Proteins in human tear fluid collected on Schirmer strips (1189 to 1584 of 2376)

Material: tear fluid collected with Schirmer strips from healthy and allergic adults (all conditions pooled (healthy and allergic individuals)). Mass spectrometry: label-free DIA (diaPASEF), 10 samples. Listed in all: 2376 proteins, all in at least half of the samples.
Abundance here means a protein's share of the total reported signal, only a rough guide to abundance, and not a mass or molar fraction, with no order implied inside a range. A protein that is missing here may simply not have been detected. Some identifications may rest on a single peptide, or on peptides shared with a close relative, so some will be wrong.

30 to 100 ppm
* AAMDC, Mth938 domain-containing protein
* ABCE1, ATP-binding cassette sub-family E member 1
* ABI1, Abl interactor 1
* ACAT2, Acetyl-CoA acetyltransferase, cytosolic
* ACE, Angiotensin-converting enzyme
* ACY1, Aminoacylase-1
* ACYP2, Acylphosphatase-2
* ADAM15, Disintegrin and metalloproteinase domain-containing protein 15
* ADAM9, Disintegrin and metalloproteinase domain-containing protein 9
* ADPRS, ADP-ribosylhydrolase ARH3
* ADSL, Adenylosuccinate lyase
* AHCYL1, S-adenosylhomocysteine hydrolase-like protein 1
* AIMP2, Aminoacyl tRNA synthase complex-interacting multifunctional protein 2
* AKR1B1, Aldo-keto reductase family 1 member B1
* ALCAM, CD166 antigen
* ALDH2, Aldehyde dehydrogenase, mitochondrial
* AMPD3, AMP deaminase 3
* AP1S1, AP-1 complex subunit sigma-1A
* APP, Amyloid-beta precursor protein
* AQP3, Aquaporin-3
* ARF5, ADP-ribosylation factor 5
* ARHGAP1, Rho GTPase-activating protein 1
* ARHGAP18, Rho GTPase-activating protein 18
* ARL1, ADP-ribosylation factor-like protein 1
* ARMT1, Damage-control phosphatase ARMT1
* ARPIN, Arpin
* ARRB1, Beta-arrestin-1
* ART3, Ecto-ADP-ribosyltransferase 3
* ASL, Argininosuccinate lyase
* ATP6AP2, Renin receptor
* B3GALT5, Beta-1,3-galactosyltransferase 5
* B4GALT1, Beta-1,4-galactosyltransferase 1
* C6, Complement component C6
* CAB39L, Calcium-binding protein 39-like
* CADM4, Cell adhesion molecule 4
* CAPN13, Calpain-13
* CARS1, Cysteine--tRNA ligase, cytoplasmic
* CBX3, Chromobox protein homolog 3
* CD5L, CD5 antigen-like
* CD82, CD82 antigen
* CFHR2, Complement factor H-related protein 2
* CHI3L1, Chitinase-3-like protein 1
* CHMP3, Charged multivesicular body protein 3
* CIB1, Calcium and integrin-binding protein 1
* CLIC4, Chloride intracellular channel protein 4
* CLINT1, Clathrin interactor 1
* CLNS1A, Methylosome subunit pICln
* CLTB, Clathrin light chain B
* CNN2, Calponin-2
* COASY, Bifunctional coenzyme A synthase
* COL18A1, Collagen alpha-1(XVIII) chain
* COPB1, Coatomer subunit beta
* COPE, Coatomer subunit epsilon
* COPG1, Coatomer subunit gamma-1
* COPS4, COP9 signalosome complex subunit 4
* COPS5, COP9 signalosome complex subunit 5
* CRK, Adapter molecule crk
* CRKL, Crk-like protein
* CS, Citrate synthase, mitochondrial
* CSDE1, Cold shock domain-containing protein E1
* CSK, Tyrosine-protein kinase CSK
* CTNNA1, Catenin alpha-1
* CYFIP1, Cytoplasmic FMR1-interacting protein 1
* CZIB, CXXC motif containing zinc binding protein
* DCTD, Deoxycytidylate deaminase
* DDX1, ATP-dependent RNA helicase DDX1
* DDX3X, ATP-dependent RNA helicase DDX3X
* DENR, Density-regulated protein
* DFFA, DNA fragmentation factor subunit alpha
* DIAPH1, Protein diaphanous homolog 1
* DNAJA1, DnaJ homolog subfamily A member 1
* DNAJB1, DnaJ homolog subfamily B member 1
* DPYD, Dihydropyrimidine dehydrogenase [NADP(+)]
* DSP, Desmoplakin
* DUSP23, Dual specificity protein phosphatase 23
* DYNC1H1, Cytoplasmic dynein 1 heavy chain 1
* DYNC1I2, Cytoplasmic dynein 1 intermediate chain 2
* ECHDC1, Ethylmalonyl-CoA decarboxylase
* ECHS1, Enoyl-CoA hydratase, mitochondrial
* EDA, Ectodysplasin-A
* EIF2S3, Eukaryotic translation initiation factor 2 subunit 3
* EIF3A, Eukaryotic translation initiation factor 3 subunit A
* EIF3B, Eukaryotic translation initiation factor 3 subunit B
* EIF3CL, Eukaryotic translation initiation factor 3 subunit C-like protein
* EIF3E, Eukaryotic translation initiation factor 3 subunit E
* EIF3G, Eukaryotic translation initiation factor 3 subunit G
* EIF3I, Eukaryotic translation initiation factor 3 subunit I
* EIF3K, Eukaryotic translation initiation factor 3 subunit K
* EIF4A2, Eukaryotic initiation factor 4A-II
* EIF4E, Eukaryotic translation initiation factor 4E
* EIF4G1, Eukaryotic translation initiation factor 4 gamma 1
* EML4, Echinoderm microtubule-associated protein-like 4
* EPHX2, Bifunctional epoxide hydrolase 2
* EPPK1, Epiplakin
* EPRS1, Bifunctional glutamate/proline--tRNA ligase
* EPS8L1, Epidermal growth factor receptor kinase substrate 8-like protein 1
* ETFB, Electron transfer flavoprotein subunit beta
* FAM114A1, Protein NOXP20
* FASN, Fatty acid synthase
* FBLN1, Fibulin-1
* FBLN5, Fibulin-5
* FH, Fumarate hydratase, mitochondrial
* FKBP2, Peptidyl-prolyl cis-trans isomerase FKBP2
* FKBP3, Peptidyl-prolyl cis-trans isomerase FKBP3
* FNTA, Protein farnesyltransferase/geranylgeranyltransferase type-1 subunit alpha
* FSTL1, Follistatin-related protein 1
* GALNT1, Polypeptide N-acetylgalactosaminyltransferase 1
* GALNT3, Polypeptide N-acetylgalactosaminyltransferase 3
* GBA1, Lysosomal acid glucosylceramidase
* GBP2, Guanylate-binding protein 2
* GMPPA, Mannose-1-phosphate guanylyltransferase regulatory subunit alpha
* GNAI3, Guanine nucleotide-binding protein G(i) subunit alpha-3
* GNS, N-acetylglucosamine-6-sulfatase
* GPRC5C, G-protein coupled receptor family C group 5 member C
* GSTM1, Glutathione S-transferase Mu 1
* GUK1, Guanylate kinase
* GUSB, Beta-glucuronidase
* H1-0, Histone H1.0
* HABP2, Factor VII-activating protease
* HADH, Hydroxyacyl-coenzyme A dehydrogenase, mitochondrial
* HAPLN3, Hyaluronan and proteoglycan link protein 3
* HK1, Hexokinase-1
* HNRNPDL, Heterogeneous nuclear ribonucleoprotein D-like
* HNRNPH2, Heterogeneous nuclear ribonucleoprotein H2
* HNRNPL, Heterogeneous nuclear ribonucleoprotein L
* HNRNPM, Heterogeneous nuclear ribonucleoprotein M
* HSPA9, Stress-70 protein, mitochondrial
* IDH2, Isocitrate dehydrogenase [NADP], mitochondrial
* IFI35, Interferon-induced 35 kDa protein
* IGF2R, Cation-independent mannose-6-phosphate receptor
* IGFALS, Insulin-like growth factor-binding protein complex acid labile subunit
* IGFBP7, Insulin-like growth factor-binding protein 7
* IGHV1-24, Immunoglobulin heavy variable 1-24
* IGHV3-16, Probable non-functional immunoglobulin heavy variable 3-16
* IGKV1-37, Probable non-functional immunoglobulinn kappa variable 1-37
* IGKV2D-30, Immunoglobulin kappa variable 2D-30
* IGLV4-69, Immunoglobulin lambda variable 4-69
* IL34, Interleukin-34
* IMPDH2, Inosine-5'-monophosphate dehydrogenase 2
* IPO7, Importin-7
* IRF6, Interferon regulatory factor 6
* ISG15, Ubiquitin-like protein ISG15
* ISOC1, Isochorismatase domain-containing protein 1
* IST1, IST1 homolog
* ITPKC, Inositol-trisphosphate 3-kinase C
* KRT17, Keratin, type I cytoskeletal 17
* KRT6B, Keratin, type II cytoskeletal 6B
* LAMP2, Lysosome-associated membrane glycoprotein 2
* LCMT1, Leucine carboxyl methyltransferase 1
* LGALS1, Galectin-1
* LIPA, Lysosomal acid lipase/cholesteryl ester hydrolase
* LPP, Lipoma-preferred partner
* LRRC47, Leucine-rich repeat-containing protein 47
* LSM3, U6 snRNA-associated Sm-like protein LSm3
* LSP1, Lymphocyte-specific protein 1
* LYPLA2, Acyl-protein thioesterase 2
* LZTFL1, Leucine zipper transcription factor-like protein 1
* MACROH2A1, Core histone macro-H2A.1
* MAN2B1, Lysosomal alpha-mannosidase
* MAP2K2, Dual specificity mitogen-activated protein kinase kinase 2
* MAP2K3, Dual specificity mitogen-activated protein kinase kinase 3
* MARS1, Methionine--tRNA ligase, cytoplasmic
* ME1, NADP-dependent malic enzyme
* MGAT5, Alpha-1,6-mannosylglycoprotein 6-beta-N-acetylglucosaminyltransferase A
* MGP, Matrix Gla protein
* MUC4, Mucin-4
* MVB12A, Multivesicular body subunit 12A
* MX1, Interferon-induced GTP-binding protein Mx1
* MYG1, MYG1 exonuclease
* MYO6, Unconventional myosin-VI
* NAT1, Arylamine N-acetyltransferase 1
* NEBL, Nebulette
* NPM1, Nucleophosmin
* NRDC, Nardilysin
* NT5DC1, 5'-nucleotidase domain-containing protein 1
* NUDC, Nuclear migration protein nudC
* NUDT2, Bis(5'-nucleosyl)-tetraphosphatase [asymmetrical]
* NUDT9, ADP-ribose pyrophosphatase, mitochondrial
* OPLAH, 5-oxoprolinase
* PACSIN3, Protein kinase C and casein kinase substrate in neurons protein 3
* PCDH1, Protocadherin-1
* PDAP1, 28 kDa heat- and acid-stable phosphoprotein
* PDCD4, Programmed cell death protein 4
* PDHB, Pyruvate dehydrogenase E1 component subunit beta, mitochondrial
* PFDN1, Prefoldin subunit 1
* PGGT1B, Geranylgeranyl transferase type-1 subunit beta
* PGLYRP2, N-acetylmuramoyl-L-alanine amidase
* PGM3, Phosphoacetylglucosamine mutase
* PGP, Glycerol-3-phosphate phosphatase
* PHYHD1, Phytanoyl-CoA dioxygenase domain-containing protein 1
* PIP4K2C, Phosphatidylinositol 5-phosphate 4-kinase type-2 gamma
* PLOD3, Multifunctional procollagen lysine hydroxylase and glycosyltransferase LH3
* PLPBP, Pyridoxal phosphate homeostasis protein
* PNPO, Pyridoxine-5'-phosphate oxidase
* PPA2, Inorganic pyrophosphatase 2, mitochondrial
* PPIH, Peptidyl-prolyl cis-trans isomerase H
* PPIL3, Peptidyl-prolyl cis-trans isomerase-like 3
* PPM1B, Protein phosphatase 1B
* PPP1CA, Serine/threonine-protein phosphatase PP1-alpha catalytic subunit
* PPP5C, Serine/threonine-protein phosphatase 5
* PPP6C, Serine/threonine-protein phosphatase 6 catalytic subunit
* PRKCD, Protein kinase C delta type
* PRMT1, Protein arginine N-methyltransferase 1
* PRSS23, Serine protease 23
* PSMB6, Proteasome subunit beta type-6
* PSMC4, 26S proteasome regulatory subunit 6B
* PSMC6, 26S proteasome regulatory subunit 10B
* PSMD1, 26S proteasome non-ATPase regulatory subunit 1
* PSMD12, 26S proteasome non-ATPase regulatory subunit 12
* PSMD14, 26S proteasome non-ATPase regulatory subunit 14
* PTBP1, Polypyrimidine tract-binding protein 1
* PTGES, Prostaglandin E synthase
* PTPN11, Tyrosine-protein phosphatase non-receptor type 11
* PTPN6, Tyrosine-protein phosphatase non-receptor type 6
* PTPRF, Receptor-type tyrosine-protein phosphatase F
* PTPRS, Receptor-type tyrosine-protein phosphatase S
* PTRHD1, Putative peptidyl-tRNA hydrolase PTRHD1
* QARS1, Glutamine--tRNA ligase
* RAB18, Ras-related protein Rab-18
* RAB25, Ras-related protein Rab-25
* RAB5A, Ras-related protein Rab-5A
* RAB6A, Ras-related protein Rab-6A
* RABGGTB, Geranylgeranyl transferase type-2 subunit beta
* RAD23A, UV excision repair protein RAD23 homolog A
* RBP1, Retinol-binding protein 1
* RBX1, E3 ubiquitin-protein ligase RBX1
* RHOC, Rho-related GTP-binding protein RhoC
* RIGI, Antiviral innate immune response receptor RIG-I
* RNF7, RING-box protein 2
* RPIA, Ribose-5-phosphate isomerase
* RPL17, Large ribosomal subunit protein uL22
* RPL18A, Large ribosomal subunit protein eL20
* RPL19, Large ribosomal subunit protein eL19
* RPS11, Small ribosomal subunit protein uS17
* RPS14, Small ribosomal subunit protein uS11
* RPS4X, Small ribosomal subunit protein eS4, X isoform
* S100A16, Protein S100-A16
* SEC13, Protein SEC13 homolog
* SEC23B, Protein transport protein Sec23B
* SEMA3E, Semaphorin-3E
* SEPTIN7, Septin-7
* SGSH, N-sulphoglucosamine sulphohydrolase
* SH3GLB1, Endophilin-B1
* SHPK, Sedoheptulokinase
* SLC12A2, Solute carrier family 12 member 2
* SLC13A2, Solute carrier family 13 member 2
* SLC25A5, ADP/ATP translocase 2
* SLC3A2, Amino acid transporter heavy chain SLC3A2
* SLC6A14, Sodium- and chloride-dependent neutral and basic amino acid transporter B(0+)
* SLK, STE20-like serine/threonine-protein kinase
* SMPDL3B, Acid sphingomyelinase-like phosphodiesterase 3b
* SNRPD3, Small nuclear ribonucleoprotein Sm D3
* SNX6, Sorting nexin-6
* SPCS3, Signal peptidase complex subunit 3
* SPINT2, Kunitz-type protease inhibitor 2
* SRPRA, Signal recognition particle receptor subunit alpha
* SRSF1, Serine/arginine-rich splicing factor 1
* SRSF7, Serine/arginine-rich splicing factor 7
* ST6GALNAC6, Alpha-N-acetylgalactosaminide alpha-2,6-sialyltransferase 6
* STRAP, Serine-threonine kinase receptor-associated protein
* SUB1, Activated RNA polymerase II transcriptional coactivator p15
* SUCLG1, Succinate--CoA ligase [ADP/GDP-forming] subunit alpha, mitochondrial
* SULF2, Extracellular sulfatase Sulf-2
* SULT2B1, Sulfotransferase 2B1
* SUMO2, Small ubiquitin-related modifier 2
* SWAP70, Switch-associated protein 70
* TBCB, Tubulin-folding cofactor B
* TFF1, Trefoil factor 1
* TGFB2, Transforming growth factor beta-2 proprotein
* TGFBI, Transforming growth factor-beta-induced protein ig-h3
* TGM3, Protein-glutamine gamma-glutamyltransferase E
* TPD52L2, Tumor protein D54
* TPP2, Tripeptidyl-peptidase 2
* TRIM25, E3 ubiquitin/ISG15 ligase TRIM25
* TSG101, Tumor susceptibility gene 101 protein
* TST, Thiosulfate sulfurtransferase
* TTC9, Tetratricopeptide repeat protein 9A
* UBE2H, Ubiquitin-conjugating enzyme E2 H
* UBE2I, SUMO-conjugating enzyme UBC9
* UBE2M, NEDD8-conjugating enzyme Ubc12
* UBL5, Ubiquitin-like protein 5
* UBLCP1, Ubiquitin-like domain-containing CTD phosphatase 1
* UGGT1, UDP-glucose:glycoprotein glucosyltransferase 1
* VBP1, Prefoldin subunit 3
* VMO1, Vitelline membrane outer layer protein 1 homolog
* VPS28, Vacuolar protein sorting-associated protein 28 homolog
* VPS36, Vacuolar protein-sorting-associated protein 36
* VPS37B, Vacuolar protein sorting-associated protein 37B
* XPO7, Exportin-7
* XRCC5, X-ray repair cross-complementing protein 5
* YARS1, Tyrosine--tRNA ligase, cytoplasmic
* ZNF185, Zinc finger protein 185

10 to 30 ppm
* ACSS2, Acetyl-coenzyme A synthetase, cytoplasmic
* AGL, Glycogen debranching enzyme
* AIMP1, Aminoacyl tRNA synthase complex-interacting multifunctional protein 1
* AIP, AH receptor-interacting protein
* ANXA6, Annexin A6
* AP2B1, AP-2 complex subunit beta
* APOE, Apolipoprotein E
* ARG1, Arginase-1
* ASMTL, Probable bifunctional dTTP/UTP pyrophosphatase/methyltransferase protein
* ATG7, Ubiquitin-like modifier-activating enzyme ATG7
* ATP6V1C1, V-type proton ATPase subunit C 1
* B3GAT3, Galactosylgalactosylxylosylprotein 3-beta-glucuronosyltransferase 3
* BZW1, eIF5-mimic protein 2
* CACYBP, Calcyclin-binding protein
* CAMK2D, Calcium/calmodulin-dependent protein kinase type II subunit delta
* CCL28, C-C motif chemokine 28
* CEACAM5, Cell adhesion molecule CEACAM5
* CIAO1, Probable cytosolic iron-sulfur protein assembly protein CIAO1
* CIRBP, Cold-inducible RNA-binding protein
* CKMT1A, Creatine kinase U-type, mitochondrial
* CUL3, Cullin-3
* DECR1, 2,4-dienoyl-CoA reductase [(3E)-enoyl-CoA-producing], mitochondrial
* DIP2B, Disco-interacting protein 2 homolog B
* ECI1, Enoyl-CoA delta isomerase 1, mitochondrial
* EFEMP2, EGF-containing fibulin-like extracellular matrix protein 2
* EIF2S1, Eukaryotic translation initiation factor 2 subunit 1
* EIF3D, Eukaryotic translation initiation factor 3 subunit D
* EIF3L, Eukaryotic translation initiation factor 3 subunit L
* EIF4B, Eukaryotic translation initiation factor 4B
* ELOB, Elongin-B
* ERICH5, Glutamate-rich protein 5
* FLG2, Filaggrin-2
* FUBP1, Far upstream element-binding protein 1
* GCLC, Glutamate--cysteine ligase catalytic subunit
* GDA, Guanine deaminase
* GMFB, Glia maturation factor beta
* HAGH, Hydroxyacylglutathione hydrolase, mitochondrial
* HDDC2, 5'-deoxynucleotidase HDDC2
* HEBP1, Heme-binding protein 1
* HNRNPU, Heterogeneous nuclear ribonucleoprotein U
* ICAM1, Intercellular adhesion molecule 1
* IFIT3, Interferon-induced protein with tetratricopeptide repeats 3
* IFT27, Intraflagellar transport protein 27 homolog
* IGLV3-1, Immunoglobulin lambda variable 3-1
* ILF2, Interleukin enhancer-binding factor 2
* KLC1, Kinesin light chain 1
* KRT72, Keratin, type II cytoskeletal 72
* LAMC1, Laminin subunit gamma-1
* LRRFIP1, Leucine-rich repeat flightless-interacting protein 1
* LSM7, U6 snRNA-associated Sm-like protein LSm7
* MARCKS, Myristoylated alanine-rich C-kinase substrate
* MDK, Midkine
* METAP1, Methionine aminopeptidase 1
* MIA, Melanoma-derived growth regulatory protein
* MIA3, Transport and Golgi organization protein 1 homolog
* MOB1B, MOB kinase activator 1B
* MUC5B, Mucin-5B
* NENF, Neudesin
* NFKB1, Nuclear factor NF-kappa-B p105 subunit
* NQO2, Ribosyldihydronicotinamide dehydrogenase [quinone]
* NXN, Nucleoredoxin
* OSBP, Oxysterol-binding protein 1
* PCOLCE, Procollagen C-endopeptidase enhancer 1
* PFDN5, Prefoldin subunit 5
* PITPNA, Phosphatidylinositol transfer protein alpha isoform
* PPIC, Peptidyl-prolyl cis-trans isomerase C
* PPP3R1, Calcineurin subunit B type 1
* PPP4C, Serine/threonine-protein phosphatase 4 catalytic subunit
* PRMT5, Protein arginine N-methyltransferase 5
* PRPSAP2, Phosphoribosyl pyrophosphate synthase-associated protein 2
* PRRC1, Protein PRRC1
* PSAPL1, Proactivator polypeptide-like 1
* PSMB7, Proteasome subunit beta type-7
* PSMD10, 26S proteasome non-ATPase regulatory subunit 10
* PSMD7, 26S proteasome non-ATPase regulatory subunit 7
* PTER, N-acetyltaurine hydrolase
* RAB21, Ras-related protein Rab-21
* RAB3D, Ras-related protein Rab-3D
* RAC2, Ras-related C3 botulinum toxin substrate 2
* RPL31, Large ribosomal subunit protein eL31
* RPS20, Small ribosomal subunit protein uS10
* RPS5, Small ribosomal subunit protein uS7
* RPS7, Small ribosomal subunit protein eS7
* RTN4RL1, Reticulon-4 receptor-like 1
* RTRAF, RNA transcription, translation and transport factor protein
* RUVBL2, RuvB-like 2
* SAR1B, Small COPII coat GTPase SAR1B
* SDCBP2, Syntenin-2
* SEMA3G, Semaphorin-3G
* SERPINB12, Serpin B12
* SGTA, Small glutamine-rich tetratricopeptide repeat-containing protein alpha
* SH3BGRL2, SH3 domain-binding glutamic acid-rich-like protein 2
* SRP14, Signal recognition particle 14 kDa protein
* TOLLIP, Toll-interacting protein
* TRIP6, Thyroid receptor-interacting protein 6
* TWF2, Twinfilin-2
* UBE2K, Ubiquitin-conjugating enzyme E2 K
* UNC45A, Protein unc-45 homolog A
* URM1, Ubiquitin-related modifier 1
* UROD, Uroporphyrinogen decarboxylase
* VSIG10L, V-set and immunoglobulin domain-containing protein 10-like
* VTA1, Vacuolar protein sorting-associated protein VTA1 homolog
* XRCC6, X-ray repair cross-complementing protein 6
* YBX1, Y-box-binding protein 1